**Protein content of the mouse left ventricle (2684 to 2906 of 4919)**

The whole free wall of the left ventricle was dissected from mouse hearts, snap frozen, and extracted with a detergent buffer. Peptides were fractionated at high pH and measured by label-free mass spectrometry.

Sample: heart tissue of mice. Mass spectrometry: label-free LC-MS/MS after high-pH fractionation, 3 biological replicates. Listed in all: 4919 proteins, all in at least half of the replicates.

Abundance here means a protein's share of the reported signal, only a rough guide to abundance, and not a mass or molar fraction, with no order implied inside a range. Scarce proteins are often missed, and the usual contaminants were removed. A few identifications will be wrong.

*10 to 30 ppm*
{"gene": "Aars2", "description": "Alanine--tRNA ligase, mitochondrial"}
{"gene": "Abcf3", "description": "ATP-binding cassette sub-family F member 3"}
{"gene": "Abhd12", "description": "Lysophosphatidylserine lipase ABHD12"}
{"gene": "Acsl6", "description": "Long-chain-fatty-acid--CoA ligase 6"}
{"gene": "Ada", "description": "Adenosine deaminase"}
{"gene": "Adam10", "description": "Disintegrin and metalloproteinase domain-containing protein 10"}
{"gene": "Akap8", "description": "A-kinase anchor protein 8"}
{"gene": "Ankfy1", "description": "Rabankyrin-5"}
{"gene": "Appl2", "description": "DCC-interacting protein 13-beta"}
{"gene": "Arfip1", "description": "Arfaptin-1"}
{"gene": "Arhgap5", "description": "Rho GTPase-activating protein 5"}
{"gene": "Atp6v1f", "description": "V-type proton ATPase subunit F"}
{"gene": "Babam1", "description": "BRISC and BRCA1-A complex member 1"}
{"gene": "Bst2", "description": "Bone marrow stromal antigen 2"}
{"gene": "Cab39", "description": "Calcium-binding protein 39"}
{"gene": "Capza1", "description": "capping protein (actin filament) muscle Z-line, alpha 1"}
{"gene": "Carnmt1", "description": "Carnosine N-methyltransferase"}
{"gene": "Cd2ap", "description": "CD2-associated protein"}
{"gene": "Cdkn1b", "description": "Cyclin-dependent kinase inhibitor 1B"}
{"gene": "Chpt1", "description": "choline phosphotransferase 1"}
{"gene": "Cnnm3", "description": "Metal transporter CNNM3"}
{"gene": "Cnp", "description": "2',3'-cyclic-nucleotide 3'-phosphodiesterase"}
{"gene": "Coasy", "description": "Bifunctional coenzyme A synthase"}
{"gene": "Commd9", "description": "COMM domain-containing protein 9"}
{"gene": "Copz1", "description": "Coatomer subunit zeta-1"}
{"gene": "Coro6", "description": "Coronin-6"}
{"gene": "Cpq", "description": "Carboxypeptidase Q"}
{"gene": "Csnk1a1", "description": "Casein kinase I isoform alpha"}
{"gene": "D2hgdh", "description": "D-2-hydroxyglutarate dehydrogenase, mitochondrial"}
{"gene": "D3Ertd751e", "description": "UPF0462 protein C4orf33 homolog"}
{"gene": "Dcaf11", "description": "DDB1- and CUL4-associated factor 11"}
{"gene": "Dcaf6", "description": "DDB1- and CUL4-associated factor 6"}
{"gene": "Ddx46", "description": "DEAD (Asp-Glu-Ala-Asp) box polypeptide 46"}
{"gene": "Drg2", "description": "Developmentally-regulated GTP-binding protein 2"}
{"gene": "Ece1", "description": "Endothelin-converting enzyme 1"}
{"gene": "Eif2s3y", "description": "Eukaryotic translation initiation factor 2 subunit 3, Y-linked"}
{"gene": "ENSMUSG00000049643", "description": "RIKEN cDNA 2310022A10 gene"}
{"gene": "Fcho2", "description": "F-BAR domain only protein 2"}
{"gene": "Ftl1", "description": "ferritin light chain 1"}
{"gene": "Gfus", "description": "GDP-L-fucose synthase"}
{"gene": "Gns", "description": "N-acetylglucosamine-6-sulfatase"}
{"gene": "Gpt2", "description": "Alanine aminotransferase 2"}
{"gene": "Gtf2f1", "description": "General transcription factor IIF subunit 1"}
{"gene": "H2az2/H2az1", "description": "Histone H2A.V"}
{"gene": "Hook1", "description": "Protein Hook homolog 1"}
{"gene": "Hpcal1", "description": "Hippocalcin-like protein 1"}
{"gene": "Icam2", "description": "Intercellular adhesion molecule 2"}
{"gene": "Jak1", "description": "Janus kinase 1"}
{"gene": "Kcmf1", "description": "E3 ubiquitin-protein ligase KCMF1"}
{"gene": "Kng2", "description": "kininogen 2"}
{"gene": "Lsm6", "description": "U6 snRNA-associated Sm-like protein LSm6"}
{"gene": "Map1s", "description": "Microtubule-associated protein 1S"}
{"gene": "Mbl1", "description": "mannose-binding lectin (protein A) 1"}
{"gene": "Metap1d", "description": "Methionine aminopeptidase 1D, mitochondrial"}
{"gene": "Mfap4", "description": "Microfibril-associated glycoprotein 4"}
{"gene": "Mfge8", "description": "Lactadherin"}
{"gene": "Mkrn2", "description": "E3 ubiquitin-protein ligase makorin-2"}
{"gene": "Mlec", "description": "Malectin"}
{"gene": "Mtrex", "description": "Exosome RNA helicase MTR4"}
{"gene": "Myl12b", "description": "Myosin regulatory light chain 12B"}
{"gene": "Ndufaf8", "description": "NADH dehydrogenase [ubiquinone] 1 alpha subcomplex assembly factor 8"}
{"gene": "Numb", "description": "Protein numb homolog"}
{"gene": "Nup155", "description": "Nuclear pore complex protein Nup155"}
{"gene": "Nup54", "description": "Nuclear pore complex protein Nup54"}
{"gene": "Oma1", "description": "Metalloendopeptidase OMA1, mitochondrial"}
{"gene": "P4ha2", "description": "procollagen-proline, 2-oxoglutarate 4-dioxygenase (proline 4-hydroxylase), alpha II polypeptide"}
{"gene": "Pex11b", "description": "Peroxisomal membrane protein 11B"}
{"gene": "Phgdh", "description": "D-3-phosphoglycerate dehydrogenase"}
{"gene": "Pi4ka", "description": "phosphatidylinositol 4-kinase, catalytic, alpha polypeptide"}
{"gene": "Plaat3", "description": "Phospholipase A and acyltransferase 3"}
{"gene": "Ppp2r5e", "description": "Serine/threonine-protein phosphatase 2A 56 kDa regulatory subunit epsilon isoform"}
{"gene": "Prkab2", "description": "5'-AMP-activated protein kinase subunit beta-2"}
{"gene": "Prmt5", "description": "protein arginine N-methyltransferase 5"}
{"gene": "Prp4k", "description": "Serine/threonine-protein kinase PRP4 homolog"}
{"gene": "Pter", "description": "N-acetyltaurine hydrolase"}
{"gene": "Pycard", "description": "Apoptosis-associated speck-like protein containing a CARD"}
{"gene": "Qsox1", "description": "Sulfhydryl oxidase 1"}
{"gene": "Rab3a", "description": "Ras-related protein Rab-3A"}
{"gene": "Rab3il1", "description": "Guanine nucleotide exchange factor for Rab-3A"}
{"gene": "Rab3ip", "description": "Rab-3A-interacting protein"}
{"gene": "Rab8a", "description": "Ras-related protein Rab-8A"}
{"gene": "Ralgapb", "description": "Ral GTPase activating protein, beta subunit (non-catalytic)"}
{"gene": "Rap1gds1", "description": "Rap1 GTPase-GDP dissociation stimulator 1"}
{"gene": "Rbm20", "description": "RNA-binding protein 20"}
{"gene": "Rcn1", "description": "Reticulocalbin-1"}
{"gene": "Rela", "description": "Transcription factor p65"}
{"gene": "Rida", "description": "2-iminobutanoate/2-iminopropanoate deaminase"}
{"gene": "Sdhaf1", "description": "Succinate dehydrogenase assembly factor 1, mitochondrial"}
{"gene": "Setd7", "description": "Histone-lysine N-methyltransferase SETD7"}
{"gene": "Smarcb1", "description": "SWI/SNF-related matrix-associated actin-dependent regulator of chromatin subfamily B member 1"}
{"gene": "Sptbn2", "description": "spectrin beta, non-erythrocytic 2"}
{"gene": "Srp9", "description": "Signal recognition particle 9 kDa protein"}
{"gene": "Stam", "description": "Signal transducing adapter molecule 1"}
{"gene": "Strn", "description": "Striatin"}
{"gene": "Svil", "description": "Supervillin"}
{"gene": "Syap1", "description": "Synapse-associated protein 1"}
{"gene": "Tatdn1", "description": "TatD DNase domain containing 1"}
{"gene": "Tbc1d9b", "description": "TBC1 domain family member 9B"}
{"gene": "Thumpd1", "description": "THUMP domain-containing protein 1"}
{"gene": "Tmem256", "description": "Transmembrane protein 256"}
{"gene": "Tmx3", "description": "Protein disulfide-isomerase TMX3"}
{"gene": "Tmx4", "description": "Thioredoxin-related transmembrane protein 4"}
{"gene": "Tnfaip8", "description": "tumor necrosis factor, alpha-induced protein 8"}
{"gene": "Tra2b", "description": "Transformer-2 protein homolog beta"}
{"gene": "Trim63", "description": "tripartite motif-containing 63"}
{"gene": "Ube2f", "description": "NEDD8-conjugating enzyme UBE2F"}
{"gene": "Ugdh", "description": "UDP-glucose 6-dehydrogenase"}
{"gene": "Usp19", "description": "Ubiquitin carboxyl-terminal hydrolase 19"}
{"gene": "Vps45", "description": "Vacuolar protein sorting-associated protein 45"}
{"gene": "Wipi1", "description": "WD repeat domain phosphoinositide-interacting protein 1"}
{"gene": "Yap1", "description": "Transcriptional coactivator YAP1"}
{"gene": "Zfr", "description": "Zinc finger RNA-binding protein"}

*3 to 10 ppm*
{"gene": "Akr1b8", "name": "Aldose reductase-related protein 2"}
{"gene": "Alkbh3", "name": "alkB, alkylation repair homolog 3 (E. coli)"}
{"gene": "Alkbh7", "name": "Alpha-ketoglutarate-dependent dioxygenase alkB homolog 7, mitochondrial"}
{"gene": "Ap3m1", "name": "AP-3 complex subunit mu-1"}
{"gene": "Art1", "name": "GPI-linked NAD(P)(+)--arginine ADP-ribosyltransferase 1"}
{"gene": "Atl3", "name": "Atlastin-3"}
{"gene": "Bag5", "name": "BAG family molecular chaperone regulator 5"}
{"gene": "Caskin2", "name": "Caskin-2"}
{"gene": "Cbl", "name": "Casitas B-lineage lymphoma"}
{"gene": "Cdc37l1", "name": "Hsp90 co-chaperone Cdc37-like 1"}
{"gene": "Chchd1", "name": "Small ribosomal subunit protein mS37"}
{"gene": "Cnst", "name": "Consortin"}
{"gene": "Col14a1", "name": "collagen, type XIV, alpha 1"}
{"gene": "Coq4", "name": "Ubiquinone biosynthesis protein COQ4 homolog, mitochondrial"}
{"gene": "Cpn1", "name": "Carboxypeptidase N catalytic chain"}
{"gene": "Cryzl1", "name": "Quinone oxidoreductase-like protein 1"}
{"gene": "Ctsz", "name": "Cathepsin Z"}
{"gene": "Cux1", "name": "cut-like homeobox 1"}
{"gene": "Cyrib", "name": "CYFIP-related Rac1 interactor B"}
{"gene": "Dffa", "name": "DNA fragmentation factor subunit alpha"}
{"gene": "Dnajc10", "name": "DnaJ homolog subfamily C member 10"}
{"gene": "Dnajc13", "name": "DnaJ (Hsp40) homolog, subfamily C, member 13"}
{"gene": "Drap1", "name": "Dr1-associated corepressor"}
{"gene": "Eef1akmt1", "name": "N-6 adenine-specific DNA methyltransferase 2 (putative)"}
{"gene": "Ero1a", "name": "ERO1-like protein alpha"}
{"gene": "Esam", "name": "Endothelial cell-selective adhesion molecule"}
{"gene": "Exoc4", "name": "Exocyst complex component 4"}
{"gene": "Exoc7", "name": "Exocyst complex component 7"}
{"gene": "Fcgrt", "name": "IgG receptor FcRn large subunit p51"}
{"gene": "Fhl3", "name": "Four and a half LIM domains protein 3"}
{"gene": "Fkbp15", "name": "FK506-binding protein 15"}
{"gene": "Fkbp5", "name": "Peptidyl-prolyl cis-trans isomerase FKBP5"}
{"gene": "Gmds", "name": "GDP-mannose 4,6 dehydratase"}
{"gene": "Gmpr2", "name": "GMP reductase 2"}
{"gene": "Gnaq", "name": "Guanine nucleotide-binding protein G(q) subunit alpha"}
{"gene": "Gpx7", "name": "Glutathione peroxidase 7"}
{"gene": "Hax1", "name": "HCLS1-associated protein X-1"}
{"gene": "Hsd17b12", "name": "Very-long-chain 3-oxoacyl-CoA reductase"}
{"gene": "Htatsf1", "name": "17S U2 SnRNP complex component HTATSF1"}
{"gene": "Igtp", "name": "Immunity-related GTPase family M protein 3"}
{"gene": "Irf2bp2", "name": "Interferon regulatory factor 2-binding protein 2"}
{"gene": "Itm2b", "name": "Integral membrane protein 2B"}
{"gene": "Jph1", "name": "Junctophilin-1"}
{"gene": "Kif13b", "name": "kinesin family member 13B"}
{"gene": "Lamtor5", "name": "late endosomal/lysosomal adaptor, MAPK and MTOR activator 5"}
{"gene": "Lgalsl", "name": "Galectin-related protein"}
{"gene": "Man2b1", "name": "Lysosomal alpha-mannosidase"}
{"gene": "Map3k5", "name": "Mitogen-activated protein kinase kinase kinase 5"}
{"gene": "Mapk8ip3", "name": "C-Jun-amino-terminal kinase-interacting protein 3"}
{"gene": "Mark2", "name": "MAP/microtubule affinity-regulating kinase 2"}
{"gene": "Mbnl2", "name": "Muscleblind-like protein 2"}
{"gene": "Mien1", "name": "Migration and invasion enhancer 1"}
{"gene": "Mrpl42", "name": "Large ribosomal subunit protein mL42"}
{"gene": "Mtrf1", "name": "Peptide chain release factor 1, mitochondrial"}
{"gene": "Myh11", "name": "myosin, heavy polypeptide 11, smooth muscle"}
{"gene": "Nckap1", "name": "Nck-associated protein 1"}
{"gene": "Nfib", "name": "Nuclear factor 1 B-type"}
{"gene": "Osbpl9", "name": "oxysterol binding protein-like 9"}
{"gene": "Parva", "name": "Alpha-parvin"}
{"gene": "Pck2", "name": "phosphoenolpyruvate carboxykinase 2 (mitochondrial)"}
{"gene": "Pde4a", "name": "3',5'-cyclic-AMP phosphodiesterase 4A"}
{"gene": "Pdf", "name": "Peptide deformylase, mitochondrial"}
{"gene": "Pip4k2b", "name": "Phosphatidylinositol 5-phosphate 4-kinase type-2 beta"}
{"gene": "Pkig", "name": "cAMP-dependent protein kinase inhibitor gamma"}
{"gene": "Plekhf1", "name": "Pleckstrin homology domain-containing family F member 1"}
{"gene": "Poglut3", "name": "Protein O-glucosyltransferase 3"}
{"gene": "Polr2b", "name": "DNA-directed RNA polymerase II subunit RPB2"}
{"gene": "Pon2", "name": "Serum paraoxonase/arylesterase 2"}
{"gene": "Postn", "name": "Periostin"}
{"gene": "Ppcs", "name": "Phosphopantothenate--cysteine ligase"}
{"gene": "Ppp2r3a", "name": "protein phosphatase 2, regulatory subunit B, alpha"}
{"gene": "Prrc1", "name": "Protein PRRC1"}
{"gene": "Prxl2a", "name": "Peroxiredoxin-like 2A"}
{"gene": "Psmf1", "name": "Proteasome inhibitor PI31 subunit"}
{"gene": "Rab5c", "name": "RAB5C, member RAS oncogene family"}
{"gene": "Rbm25", "name": "RNA-binding protein 25"}
{"gene": "Rfk", "name": "Riboflavin kinase"}
{"gene": "Rin3", "name": "Ras and Rab interactor 3"}
{"gene": "Rnf7", "name": "RING-box protein 2"}
{"gene": "Rsl1d1", "name": "Ribosomal L1 domain-containing protein 1"}
{"gene": "Scarb2", "name": "Lysosome membrane protein 2"}
{"gene": "Sdhaf4", "name": "Succinate dehydrogenase assembly factor 4, mitochondrial"}
{"gene": "Sh3gl1", "name": "Endophilin-A2"}
{"gene": "Smpd2", "name": "Sphingomyelin phosphodiesterase 2"}
{"gene": "Snrpg", "name": "Small nuclear ribonucleoprotein G"}
{"gene": "Stau2", "name": "Double-stranded RNA-binding protein Staufen homolog 2"}
{"gene": "Stmn1", "name": "Stathmin"}
{"gene": "Synj1", "name": "synaptojanin 1"}
{"gene": "Synpo2", "name": "synaptopodin 2"}
{"gene": "Tapt1", "name": "Transmembrane anterior posterior transformation protein 1"}
{"gene": "Thnsl1", "name": "Threonine synthase-like 1"}
{"gene": "Thtpa", "name": "Thiamine-triphosphatase"}
{"gene": "Thy1", "name": "Thy-1 membrane glycoprotein"}
{"gene": "Tma7", "name": "Translation machinery-associated protein 7"}
{"gene": "Tmed9", "name": "Transmembrane emp24 domain-containing protein 9"}
{"gene": "Trabd", "name": "TraB domain-containing protein"}
{"gene": "Trappc6b", "name": "Trafficking protein particle complex subunit 6B"}
{"gene": "Tsc22d4", "name": "TSC22 domain family protein 4"}
{"gene": "Ube2i", "name": "ubiquitin-conjugating enzyme E2I"}
{"gene": "Ubr3", "name": "E3 ubiquitin-protein ligase UBR3"}
{"gene": "Ubxn4", "name": "UBX domain protein 4"}
{"gene": "Uqcc4", "name": "Ubiquinol-cytochrome c reductase complex assembly factor 4"}
{"gene": "Usp13", "name": "Ubiquitin carboxyl-terminal hydrolase 13"}
{"gene": "Usp24", "name": "ubiquitin specific peptidase 24"}
{"gene": "Vps13a", "name": "Intermembrane lipid transfer protein VPS13A"}
{"gene": "Vps16", "name": "vacuolar protein sorting 16 (yeast)"}
{"gene": "Vps37c", "name": "Vacuolar protein sorting-associated protein 37C"}
{"gene": "Vti1b", "name": "vesicle transport through interaction with t-SNAREs 1B"}
{"gene": "Washc2", "name": "WASH complex subunit 2"}
{"gene": "Wdr26", "name": "WD repeat-containing protein 26"}
{"gene": "Znf512", "name": "Zinc finger protein 512"}